# Mus musculus Tkt (Transketolase) (entries 1 to 217 of 651)

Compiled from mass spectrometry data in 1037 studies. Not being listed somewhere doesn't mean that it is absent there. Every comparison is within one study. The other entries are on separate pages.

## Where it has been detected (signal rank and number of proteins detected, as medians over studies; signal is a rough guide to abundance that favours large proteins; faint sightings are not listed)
- cornea | rank 3 of 1000 (2 studies)
- blood progenitor cells | rank 10 of 8300 (1 study)
- cornea (Mus musculus with Homo sapiens) | rank 4 of 830 (1 study)
- adipose tissue | rank 13 of 6500 (1 study)
- AML cells | rank 13 of 5600 (1 study)
- preosteoclasts | rank 14 of 5600 (1 study)
- monocytic MDSCs | rank 9 of 1900 (1 study)
- reprogrammed hepatocytes | rank 14 of 3800 (1 study)
- blood myeloid cells | rank 18 of 6000 (1 study)
- bone marrow monocytes | rank 15 of 4100 (1 study)
- preCFU-E bone marrow progenitors | rank 16 of 4400 (1 study)
- alveolar macrophages | rank 16 of 4000 (1 study)
- lung neutrophils | rank 17 of 4000 (2 studies, 14 to 20)
- retinal progenitor cells | rank 19 of 4700 (1 study)
- preMegE bone marrow progenitors | rank 18 of 4200 (1 study)
- bone marrow neutrophils | rank 18 of 3700 (4 studies, 6 to 50)
- cortical cultures (Mus musculus with Human alphaherpesvirus 1) | rank 19 of 4100 (1 study)
- dendritic cells | rank 7 of 560 (1 study)
- kidney (Mus musculus with Mouse kidney parvovirus) | rank 14 of 2100 (1 study)
- type II pneumocytes | rank 13 of 1600 (1 study)
- spinal cord stem cell cultures | rank 23 of 4900 (1 study)
- LM3 cells | rank 25 of 5800 (1 study)
- LSK hematopoietic stem and progenitor cells | rank 13 of 1500 (1 study)
- activated B cells | rank 30 of 7800 (2 studies, 30 to 31)
- B cells | rank 28 of 6000 (3 studies, 27 to 42)
- spleen B cells | rank 28 of 5900 (2 studies, 27 to 29)
- colon crypt stem cells | rank 15 of 1600 (1 study)
- neocortex | rank 27 of 5100 (1 study)
- immortalized macrophages | rank 23 of 3400 (2 studies, 10 to 36)
- N9 microglia | rank 32 of 6300 (1 study)
- bone marrow-derived dendritic cells (Mus musculus with Murine coronavirus) | rank 21 of 2600 (1 study)
- spinal cord neural stem cells | rank 31 of 5400 (1 study)
- submandibular gland | rank 27 of 3900 (1 study)
- forearm bone | rank 35 of 6400 (1 study)
- subcutaneous adipose tissue | rank 35 of 6200 (2 studies, 19 to 51)
- iKras PDAC cells | rank 32 of 5100 (1 study)
- Hoxb8-FL cells | rank 23 of 2600 (1 study)
- T-cell blasts | rank 29 of 4100 (1 study)
- BMA3.1A7 cells | rank 34 of 5500 (1 study)
- IMG microglial cells | rank 41 of 7700 (2 studies, 34 to 48)
- EpH4 cells | rank 20 of 1800 (1 study)
- peripheral nerve | rank 26 of 2900 (1 study)
- intestinal organoids | rank 33 of 4600 (3 studies, 18 to 47)
- calvaria | rank 33 of 4600 (1 study)
- liver sinusoidal endothelial cells | rank 40 of 6500 (1 study)
- visceral adipose tissue | rank 40 of 6300 (2 studies, 23 to 56)
- brown adipose tissue | rank 31 of 3800 (12 studies, middle half 15 to 43)
- gastruloids | rank 36 of 5000 (1 study)
- peritoneal exudate cells | rank 35 of 4700 (1 study)
- pelvis | rank 40 of 6100 (1 study)
- colon absorptive progenitor cells | rank 21 of 1600 (1 study)
- pre-B cells | rank 28 of 3000 (2 studies, 26 to 31)
- bone marrow pro/pre-B cells | rank 34 of 4200 (1 study)
- Y1 cells | rank 31 of 3400 (1 study)
- MutuDC cells | rank 43 of 6400 (1 study)
- fetal liver HSPCs | rank 33 of 3800 (1 study)
- colonic mucus | rank 21 of 1500 (1 study)
- leukemia stem cells | rank 42 of 6100 (2 studies, 15 to 69)
- colon enterocytes | rank 21 of 1500 (1 study)
- Hoxb8-derived neutrophils | rank 34 of 3900 (1 study)
- bone marrow | rank 28 of 2600 (5 studies, 23 to 70)
- activated splenocytes | rank 40 of 5000 (1 study)
- cytotoxic T cells | rank 46 of 6600 (5 studies, 35 to 62)
- bone marrow-derived dendritic cells | rank 30 of 2900 (2 studies, 27 to 34)
- posterior presomitic mesoderm | rank 49 of 7400 (1 study)
- proximal colon | rank 44 of 5900 (1 study)
- spleen T cells | rank 33 of 3300 (1 study)
- neural retina | rank 46 of 6200 (2 studies, 35 to 56)
- intestinal juice | rank 11 of 360 (1 study)
- Ba/F3 cells | rank 41 of 4900 (3 studies, 35 to 44)
- thymus | rank 52 of 7800 (3 studies, 13 to 130)
- anterior presomitic mesoderm | rank 51 of 7500 (1 study)
- somites | rank 51 of 7500 (1 study)
- colon secretory progenitor cells | rank 20 of 1100 (1 study)
- naive CD8+ T cells | rank 42 of 4700 (2 studies, 40 to 44)
- osteoclasts | rank 36 of 3400 (1 study)
- CD4+ T cells | rank 48 of 6100 (9 studies, middle half 37 to 81)
- RAW264.7 cells (Mus musculus with Streptococcus suis) | rank 33 of 2800 (1 study)
- distal colon | rank 49 of 6000 (1 study)
- tear fluid | rank 23 of 1300 (2 studies, 21 to 25)
- spleen | rank 50 of 6100 (13 studies, middle half 37 to 71)
- peritoneal macrophages | rank 53 of 6800 (1 study)
- BV-2 cells | rank 50 of 6000 (5 studies, 29 to 130)
- T cells | rank 46 of 5100 (4 studies, 30 to 98)
- splenic marginal zone B cells | rank 46 of 4900 (1 study)
- hematopoietic stem cells | rank 26 of 1500 (3 studies, 18 to 340)
- marginal zone B cells | rank 47 of 4900 (1 study)
- cortical neurons (Mus musculus with West Nile virus) | rank 47 of 4800 (1 study)
- naive CD4+ T cells | rank 41 of 3500 (4 studies, 28 to 430)
- cortico-hippocampal neurons | rank 44 of 3800 (1 study)
- subcutaneous white adipose tissue | rank 56 of 6100 (3 studies, 47 to 92)
- lens | rank 40 of 3100 (2 studies, 37 to 43)
- epididymal white adipose tissue | rank 52 of 4800 (5 studies, 13 to 120)
- alveolar type 2 cells | rank 46 of 3700 (1 study)
- cecum | rank 49 of 4200 (1 study)
- glomerular endothelial cells | rank 48 of 4000 (1 study)
- colon tuft cells | rank 22 of 830 (1 study)
- γδT17 cells | rank 60 of 6100 (1 study)
- retina | rank 42 of 3000 (16 studies, middle half 30 to 66)
- cultured microglia | rank 65 of 7000 (1 study)
- ovary | rank 66 of 6900 (2 studies, 54 to 77)
- lymph node T cells | rank 66 of 7000 (1 study)
- Hoxb8 progenitor cells | rank 55 of 4800 (1 study)
- liver endothelial cells | rank 51 of 4100 (1 study)
- gonadal white adipocytes | rank 70 of 7600 (1 study)
- bone marrow myeloid cells | rank 14 of 300 (1 study)
- natural killer cells | rank 56 of 4600 (2 studies, 31 to 81)
- mesangial cells | rank 49 of 3500 (1 study)
- peritoneal mast cells | rank 57 of 4700 (1 study)
- CD8+ T cells | rank 68 of 6500 (15 studies, middle half 42 to 87)
- embryonic cerebral cortex | rank 66 of 6200 (2 studies, 59 to 74)
- kidney abscess (Mus musculus with Staphylococcus aureus) | rank 39 of 2100 (1 study)
- ear dermis | rank 38 of 2000 (1 study)
- sublingual gland | rank 54 of 3900 (1 study)
- head | rank 68 of 5800 (1 study)
- mammary tumor cells | rank 48 of 2800 (2 studies, 44 to 51)
- intestine | rank 71 of 6000 (4 studies, 20 to 380)
- hippocampal neurons | rank 78 of 7300 (2 studies, 54 to 100)
- myeloid-derived suppressor cells | rank 17 of 340 (1 study)
- rod photoreceptors | rank 30 of 1100 (1 study)
- jejunum | rank 62 of 4500 (4 studies, 37 to 100)
- cortical astrocytes | rank 58 of 3900 (2 studies, 29 to 88)
- lymph node fibroblastic reticular cells | rank 50 of 2800 (1 study)
- CGR8 cells | rank 74 of 6000 (1 study)
- ileum | rank 38 of 1600 (3 studies, 13 to 44)
- lens fiber cells | rank 46 of 2300 (1 study)
- sciatic nerve | rank 71 of 5500 (6 studies, 21 to 110)
- mini-oocytes | rank 75 of 6000 (1 study)
- dorsal root ganglion macrophages | rank 42 of 1900 (1 study)
- cochlea | rank 35 of 1300 (1 study)
- colon | rank 58 of 3300 (12 studies, middle half 50 to 71)
- blood basophils | rank 61 of 3700 (1 study)
- bone marrow-derived macrophages | rank 60 of 3600 (13 studies, middle half 42 to 74)
- large intestine | rank 86 of 7300 (1 study)
- AML12 cells | rank 65 of 4100 (3 studies, 12 to 69)
- KPK cells | rank 62 of 3700 (1 study)
- J774A.1 cells | rank 58 of 3200 (2 studies, 41 to 75)
- neural stem cells | rank 62 of 3600 (4 studies, 31 to 88)
- lung fibroblasts | rank 88 of 7100 (1 study)
- spinal cord macrophages | rank 96 of 8400 (1 study)
- Th2 cells | rank 90 of 7200 (2 studies, 71 to 110)
- nucleus pulposus | rank 71 of 4300 (1 study)
- kidney medullary cells | rank 72 of 4200 (1 study)
- abscess interface (Mus musculus with Staphylococcus aureus) | rank 52 of 2200 (1 study)
- small intestine | rank 81 of 5200 (3 studies, 13 to 93)
- embryo head | rank 98 of 7400 (1 study)
- ML-1 cells | rank 96 of 7000 (1 study)
- lung tumor | rank 87 of 5500 (1 study)
- hepatocellular carcinoma tumor | rank 39 of 1100 (1 study)
- back skin dermis | rank 52 of 1900 (1 study)
- Pfa1 cells | rank 77 of 4100 (1 study)
- pericytes | rank 87 of 5000 (1 study)
- forebrain | rank 85 of 4700 (2 studies, 60 to 110)
- small intestine epithelium | rank 81 of 4200 (2 studies, 75 to 87)
- brain endothelial cells | rank 69 of 3100 (7 studies, 31 to 260)
- PMJ2-R cells | rank 24 of 370 (1 study)
- MPC3 cells | rank 64 of 2500 (1 study)
- MH22a cells | rank 100 of 6300 (1 study)
- ileum (Mus musculus with Schistosoma mansoni) | rank 42 of 1100 (1 study)
- blastocyst | rank 84 of 4200 (5 studies, 74 to 200)
- hematopoietic progenitor cells | rank 110 of 6600 (1 study)
- mast cells | rank 110 of 6600 (1 study)
- ventral tegmental area | rank 75 of 3200 (1 study)
- paw skin | rank 110 of 6900 (2 studies, 59 to 160)
- immortalized bone marrow-derived macrophages | rank 89 of 4400 (5 studies, 21 to 120)
- lung | rank 96 of 5000 (22 studies, middle half 58 to 140)
- neural progenitor cells | rank 66 of 2400 (3 studies, 17 to 93)
- cultured hippocampal neurons | rank 91 of 4400 (1 study)
- lineage-negative bone marrow cells | rank 88 of 4000 (1 study)
- splenic red pulp macrophages | rank 110 of 6400 (1 study)
- cortical GFP-negative cells | rank 88 of 3900 (2 studies, 70 to 110)
- gonadal adipose tissue | rank 110 of 6400 (1 study)
- gonadal white adipose tissue | rank 46 of 1000 (1 study)
- E0771 cells | rank 110 of 6000 (1 study)
- stomach | rank 120 of 7700 (3 studies, 110 to 150)
- bone marrow inflammatory monocytes | rank 120 of 6700 (1 study)
- kidney | rank 97 of 4600 (29 studies, middle half 77 to 180)
- primary neurons | rank 100 of 5000 (2 studies, 74 to 130)
- embryonic stem cells | rank 100 of 4900 (26 studies, middle half 65 to 150)
- dorsal root ganglion | rank 130 of 7900 (3 studies, 81 to 150)
- olfactory bulb | rank 89 of 3600 (3 studies, 72 to 440)
- cancer-associated fibroblasts | rank 110 of 5500 (1 study)
- lung tumor-derived cells | rank 63 of 1800 (1 study)
- RAW264.7 cells | rank 93 of 3800 (6 studies, 38 to 160)
- cortical projection neurons | rank 57 of 1400 (1 study)
- macrophages | rank 110 of 5500 (2 studies, 100 to 120)
- cortical cultures | rank 80 of 2700 (2 studies, 20 to 140)
- cortical neurons | rank 110 of 4900 (9 studies, middle half 60 to 190)
- activated T cells | rank 74 of 2300 (1 study)
- skin fibroblasts | rank 120 of 5400 (1 study)
- suprachiasmatic nucleus | rank 61 of 1500 (1 study)
- GT1-7 cells | rank 96 of 3700 (1 study)
- induced regulatory T cells | rank 98 of 3800 (1 study)
- podocytes | rank 120 of 5500 (2 studies, 81 to 160)
- corpus callosum | rank 110 of 5100 (2 studies, 76 to 150)
- splenic CD4+ T cells | rank 66 of 1700 (1 study)
- bone marrow-derived macrophages (Mus musculus with Mycobacterium avium) | rank 75 of 2100 (1 study)
- inhibitory forebrain neurons | rank 100 of 3800 (1 study)
- tail tendon | rank 79 of 2300 (1 study)
- kidney glomerulus | rank 150 of 8800 (1 study)
- colon epithelial cells | rank 110 of 4700 (5 studies, 79 to 190)
- forepaw | rank 97 of 3500 (1 study)
- NSC-34 cells | rank 130 of 6300 (1 study)
- calvarial osteoblasts | rank 120 of 4800 (1 study)
- femur | rank 100 of 3700 (2 studies, 44 to 160)
- neuroblastoma tumor | rank 150 of 8200 (2 studies, 110 to 190)
- astrocytes | rank 140 of 6800 (2 studies, 68 to 210)
- brainstem | rank 120 of 5000 (2 studies, 120 to 130)
- spinal cord | rank 100 of 3300 (6 studies, 56 to 180)
- tenocytes | rank 140 of 6200 (1 study)
- MEF cells | rank 130 of 5100 (1 study)
- B16-F10 cells | rank 150 of 7400 (1 study)
- microglia | rank 140 of 5600 (10 studies, middle half 110 to 170)
- kidney cortex | rank 79 of 1700 (2 studies, 58 to 100)
- mIMCD-3 cells | rank 140 of 5100 (2 studies, 50 to 220)
- fibroblasts | rank 150 of 6400 (2 studies, 120 to 190)
- liver | rank 130 of 4400 (98 studies, middle half 88 to 180)